# Proteins co-purifying with FLAG-tagged Blanks from Drosophila melanogaster S2 cells

Blanks (also called lump, CG10630) is a Drosophila protein with two double-stranded RNA binding domains. It helps RNA interference when the double-stranded RNA trigger is made in the nucleus, and is proposed to carry such RNA out to the cytoplasm for cutting by Dicer-2. Here the endogenous blanks gene in S2 cells carried a FLAG tag under a copper-inducible promoter, and expression was switched on with copper sulfate. The cells were lightly cross-linked with formaldehyde, and anti-FLAG pull-downs from them were compared with the same pull-downs from the untagged parental cells.

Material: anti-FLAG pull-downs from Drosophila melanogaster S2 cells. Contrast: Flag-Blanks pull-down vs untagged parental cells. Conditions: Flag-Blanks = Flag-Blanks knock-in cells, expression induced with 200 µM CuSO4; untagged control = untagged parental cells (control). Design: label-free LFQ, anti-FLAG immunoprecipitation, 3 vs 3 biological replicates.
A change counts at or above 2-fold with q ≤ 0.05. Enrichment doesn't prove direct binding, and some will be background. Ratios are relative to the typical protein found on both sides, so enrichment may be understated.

Of 99 proteins compared, 49 were enriched.

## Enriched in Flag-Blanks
blanks (SD13619p) [Q8MRY4]: 250-fold, 3/3 agree; Hrb87F (Heterogeneous nuclear ribonucleoprotein 87F) [P48810]: 3.2-fold, 3/3 agree; Hsc70-4 (Heat shock 70 kDa protein cognate 4) [P11147]: 2.5-fold, 3/3 agree; RpL30 (Large ribosomal subunit protein eL30) [Q9VJ19]: 2.3-fold, 3/3 agree; eIF3i (Eukaryotic translation initiation factor 3 subunit I) [O02195]: 2.2-fold, 3/3 agree.

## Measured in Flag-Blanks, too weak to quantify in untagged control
RPA1 (Replication protein A 70 kDa DNA-binding subunit) [Q24492]: 3/3 replicates; CG10417 (Probable protein phosphatase CG10417) [Q7K4Q5]: 3/3 replicates; Dek (Dek, isoform A) [A1ZAK4]: 3/3 replicates; Hsp27 (Heat shock protein 27) [P02518]: 3/3 replicates; Non2 (LD45195p) [Q9VZY0]: 3/3 replicates; RpL3 (Large ribosomal subunit protein uL3) [O16797]: 3/3 replicates; eIF1 (Eukaryotic translation initiation factor eIF1) [Q9VZS3]: 3/3 replicates; CG12082 (Ubiquitin carboxyl-terminal hydrolase) [Q9VZU7]: 3/3 replicates; pzg (LD15904p) [Q9VP57]: 3/3 replicates; CkIIalpha (Casein kinase II subunit alpha) [P08181]: 3/3 replicates; smid (MIP20544p) [Q7KU82]: 3/3 replicates; Art1 (Arginine methyltransferase 1) [Q9VGW7]: 3/3 replicates; Prx2 (Peroxiredoxin 2) [Q9V3P0]: 3/3 replicates; Hrb98DE (Heterogeneous nuclear ribonucleoprotein A1) [P07909]: 3/3 replicates; Lam (Lamin Dm0) [P08928]: 3/3 replicates; l(2)09851 (Lethal (2) 09851) [Q8SYL1]: 3/3 replicates; Fib (rRNA 2'-O-methyltransferase fibrillarin) [Q9W1V3]: 3/3 replicates; EndoGI (Endonuclease G inhibitor, isoform A) [Q9V3V9]: 3/3 replicates; Hsp68 (Heat shock protein 68) [O97125]: 3/3 replicates; RpL21 (Large ribosomal subunit protein eL21) [Q9V9M7]: 3/3 replicates; Uba1 (E1 ubiquitin-activating enzyme) [Q8T0L3]: 3/3 replicates; mod (DNA-binding protein modulo) [P13469]: 3/3 replicates; rump (FI21236p1) [Q9VHC7]: 3/3 replicates; La (La protein homolog) [P40796]: 3/3 replicates; RpL13 (Large ribosomal subunit protein eL13) [P41126]: 3/3 replicates; HP1b (FI06908p) [Q9W396]: 3/3 replicates; RpL18 (Large ribosomal subunit protein eL18) [Q9VS34]: 3/3 replicates.
ncd (Protein claret segregational) [P20480]: 3/3 replicates; Nap1 (LD21576p) [Q9W1G7]: 3/3 replicates; cg1316 (RE70333p) [Q9VZE4]: 3/3 replicates; CkIIbeta (Casein kinase II subunit beta) [P08182]: 3/3 replicates; Uba2 (SUMO-activating enzyme subunit) [Q7KUA4]: 3/3 replicates; His1 (Histone H1) [P02255]: 3/3 replicates; nop5 (CG10206 protein) [Q9U5W4]: 3/3 replicates; Hel25E (ATP-dependent RNA helicase WM6) [Q27268]: 3/3 replicates; Su(var)205 (Heterochromatin protein 1) [P05205]: 3/3 replicates; RpL22 (Large ribosomal subunit protein eL22) [P50887]: 3/3 replicates; RpL24 (Large ribosomal subunit protein eL24) [Q9VJY6]: 3/3 replicates; Spt5 (Transcription elongation factor SPT5) [Q9V460]: 3/3 replicates; nonA (Protein no-on-transient A) [Q04047]: 3/3 replicates; dre4 (FACT complex subunit spt16) [Q8IRG6]: 3/3 replicates; REG (LD45860p) [Q9V3P3]: 3/3 replicates; RpS23 (Small ribosomal subunit protein uS12) [Q8T3U2]: 3/3 replicates; cl (Clot protein) [Q9VMQ9]: 3/3 replicates.

Besides Blanks itself, the enriched proteins include the hnRNP Hrb87F, several large ribosomal subunit proteins (RpL30, RpL3, RpL13, RpL22) and translation initiation factors. Blanks may pick these up by binding the structured RNA in these complexes rather than by direct contact. The mild cross-linking can also hold indirect partners, and chaperones such as Hsc70-4 and Hsp27 often turn up in pull-downs.